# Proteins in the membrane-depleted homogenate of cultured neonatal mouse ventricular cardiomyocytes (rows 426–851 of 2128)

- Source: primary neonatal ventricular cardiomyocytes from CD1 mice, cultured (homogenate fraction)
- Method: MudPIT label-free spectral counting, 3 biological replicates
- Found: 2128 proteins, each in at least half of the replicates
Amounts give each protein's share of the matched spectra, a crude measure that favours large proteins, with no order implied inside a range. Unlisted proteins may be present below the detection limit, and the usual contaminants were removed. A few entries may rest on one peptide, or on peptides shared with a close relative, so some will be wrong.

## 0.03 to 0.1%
- Acadl
- Adprhl1
- Asns
- Atxn10
- Calu
- Capza2
- Cnn3
- Coro1c
- Ctnna1
- Ddx1
- Ecpas
- G3bp1
- Gstm7
- Ipo4
- Klc1
- Nap1l4
- P4ha1
- Psmb5
- Rab14
- Rad23b
- Rpl12
- Rps9
- Sfn
- Stat3
- Tln2
- Uap1l1

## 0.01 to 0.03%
- Abce1
- Abcf1
- Acaa2
- Acat2
- Acly
- Acp1
- Acsl1
- Actr10
- Adprh
- Adsl
- Ahsa1
- Aimp1
- Aimp2
- Ak2
- Akap12
- Akr1b8
- Alad
- Ankfy1
- Anp32a
- Anxa11
- Anxa4
- Anxa7
- Ap1g1
- Ap2a1
- Ap2a2
- Ap3b1
- Apeh
- Apex1
- Apip
- Apobec2
- Arcn1
- Arhgef7
- Arih1
- Arpc1a
- Arpc1b
- Arpc3
- Arpc4
- Arpc5
- Asl
- Atox1
- Atp1a1
- Atp5f1c
- Atp5pd
- Atp5po
- Atp6v1e1
- Bag6
- Blmh
- Blvra
- Blvrb
- Bpnt1
- Brox
- Btf3
- Cab39
- Cacybp
- Calm1
- Camk2d
- Camk2g
- Canx
- Carhsp1
- Cars1
- Casq2
- Cast
- Cbr1
- Celf1
- Ckap4
- Clip1
- Cmpk1
- Cnbp
- Cnn1
- Cnpy2
- Copb2
- Cops2
- Cops3
- Cops4
- Cops5
- Cops7a
- Coro1b
- Coro6
- Cpne1
- Cpne3
- Crip2
- Crk
- Csad
- Csde1
- Csnk2a1
- Ctnnd1
- Ctsa
- Ctsd
- Cttn
- Cul2
- Cyb5r3
- Dbnl
- Dctn2
- Ddah1
- Ddah2
- Ddc
- Ddx3y
- Dnaja2
- Dnajb4
- Dnm2
- Dusp3
- Dync1i2
- Eef1b
- Efhd2
- Ehd2
- Eif1
- Eif2b5
- Eif2s2
- Eif3c
- Eif3d
- Eif3e
- Eif3f
- Eif3h
- Eif3i
- Eif3k
- Eif3l
- Eif3m
- Eif4a3
- Eif4g2
- Eif4g3
- Eif5b
- Eif6
- Eloc
- Epb41l2
- Ephx1
- Ero1a
- Etf1
- Etfa
- Fabp5
- Fah
- Fam114a1
- FAM120A
- Farsa
- Farsb
- Fdps
- Fkbp4
- Fn1
- Fxr1
- G3bp2
- G6pdx
- Galk1
- Gbe1
- Get3
- Gfpt1
- Gk
- Glrx
- Gmds
- Gmppb
- Gmpr
- Gmps
- Gorasp2
- Got2
- Grb2
- Gspt1
- Gsr
- Gss
- Gsta4
- Gucy1a1
- Gucy1b1
- Hadha
- Hadhb
- Hars1
- Hdhd2
- Hectd1
- Hist1h2ab
- Hmgb1
- Hspa4l
- Hspa9
- Hspb2
- Hspe1
- Huwe1
- Hyi
- Hyou1
- Iah1
- Ide
- Idh2
- Idh3g
- Ilk
- Impdh2
- Inppl1
- Isg15
- Itgb1
- Itpa
- Kars1
- Klc2
- Klc4
- Kpna1
- Kpna4
- Kpna6
- Lap3
- Lasp1
- Lgals3
- Lims1
- Lims2
- Lmcd1
- Lmod2
- Lnpep
- Loxl2
- Lrrc59
- Map1b
- Map1s
- Map2k1
- Map2k2
- Map2k4
- Map3k20
- Mapk1
- Mapk3
- Mapk8ip3
- Mapre2
- Mapre3
- Mat2a
- Mcts1
- Mdp1
- Memo1
- Metap2
- Mob1b
- Mtap
- Myh11
- Myl4
- Mylk3
- Naa15
- Naa25
- Nae1
- Nagk
- Nap1l1
- Naxe
- Nckap1
- Ncl
- Nes
- Nhlrc2
- Nisch
- Nit2
- Nmt1
- Nploc4
- Nqo1
- Nrap
- Nrdc
- Nt5c
- Obscn
- Ogdh
- Osbp
- Pacsin2
- Paics
- Pak2
- Palld
- Papss2
- Pcbp2
- Pdha1
- Pdia4
- Pdia6
- Pdlim3
- Pepd
- Pgp
- Phgdh
- Phldb2
- Picalm
- Pin1
- Pitpna
- Plcd1
- Plin3
- Plod2
- Plpbp
- Pnp
- Ppib
- Ppic
- Ppm1a
- Ppm1b
- Ppp1r12a
- Ppp1r7
- Ppp2r5e
- Ppp6r3
- Prdx4
- Prkaa1
- Prkaa2
- Prkacb
- Prkag1
- Prkar2a
- Prmt1
- Prps1
- Prrc1
- Prune1
- Psma4
- Psma7
- Psmb7
- Psmd12
- Psmd14
- Psmd5
- Psmd7
- Ptbp1
- Pter
- Ptgis
- Ptgr1
- Ptgr2
- Ptpa
- Ptpn11
- Ptpn23
- Pura
- Q8C3W1 Uncharacterized protein C1orf198 homolog
- Q91V76 Ester hydrolase C11orf54 homolog
- Qdpr
- Rab10
- Rab11a
- Rab11b
- Rab1a
- Rac1
- Rbbp9
- Rhob
- RO60
- Rock2
- Rpl10
- Rpl11
- Rpl15
- Rpl19
- Rpl21
- Rpl22
- Rpl24
- Rpl26
- Rpl27
- Rpl27a
- Rpl35
- Rplp2
- Rpn2
- Rps13
- Rps14
- Rps18
- Rps23
- Rps25
- Rps6
- Rrm1
- Rsu1
- Rtcb
- Rtn4
- RTRAF
- S100a1
- S100a10
- S100a13
- Samd4a
- Sar1b
- Sdha
- Sec13
- Sec23b
- Septin11
- Septin7
- Septin8
- Septin9
- Serbp1
- Serpine1
- Sh3bgrl
- Slc25a3
- Smpx
- Smyd1
- Snap91
- Snd1
- Spag9
- Sparc
- Spr
- Sri
- Srl
- Srm
- St13
- Stat1
- Strap
- Sugt1
- Svil
- Syncrip
- Synpo2l
- Tbca
- Tbcd
- Tgfb1i1
- Thbs1
- Tnks1bp1
- Tnpo1
- Tnpo3
- Tns3
- Tom1l2
- Tpd52l2
- Trim47
- Tsn
- Ttn
- Twf2
- Txndc5
- Uba3
- Uba5
- Uba6
- Ube2n
- Ube2v1
- Ube2v2
- Ubqln1
- Uchl3
- Uggt1
- Upf1
- Usp15
- Usp47
- Vbp1
- Vdac1
- Vdac2
- Vps25
- Xpo1
- Ybx1
- Ybx3